**Chaperonin GroEL (groEL), Clostridioides difficile**

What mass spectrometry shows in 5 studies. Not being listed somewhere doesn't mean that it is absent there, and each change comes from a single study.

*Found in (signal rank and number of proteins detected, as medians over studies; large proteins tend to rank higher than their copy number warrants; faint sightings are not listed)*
  spores: rank 65 of 1100 (1 study)
  cultured cells: rank 82 of 1600 (3 studies, 72 to 170)
  cultured cells (Clostridioides difficile with Agathobacter rectalis): rank 120 of 1700 (1 study)

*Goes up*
  co-culture with Agathobacter rectalis vs mono-culture [Clostridioides difficile 630 grown anaerobically in mGAM medium]: 1.5-fold (n=4)

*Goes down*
  spores vs vegetative cells [spores of Clostridioides difficile 630 vs vegetative cells of Clostridioides difficile 630 grown in culture]: 3.4-fold (n=3)